Sus scrofa SR-related CTD associated factor 8 (SCAF8) [A0A287AAW2]

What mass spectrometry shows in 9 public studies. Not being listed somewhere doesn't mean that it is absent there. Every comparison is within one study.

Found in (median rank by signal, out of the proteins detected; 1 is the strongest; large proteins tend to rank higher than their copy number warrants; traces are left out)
• granulosa cells — rank 1600 of 3700 (2 studies, 1100 to 2000)
• lung — rank 2200 of 6100 (1 study)
• pancreatic ductal organoids — rank 3400 of 8300 (1 study)
• left atrium — rank 3300 of 5200 (1 study)
• anterior pituitary cells — rank 3700 of 6400 (1 study)
• right atrium — rank 3400 of 5200 (1 study)
• pancreas — rank 3800 of 6500 (2 studies, 3700 to 3900)
• right ventricle — rank 3400 of 5000 (1 study)
• left ventricle — rank 3400 of 5000 (1 study)
• liver — rank 3800 of 5600 (1 study)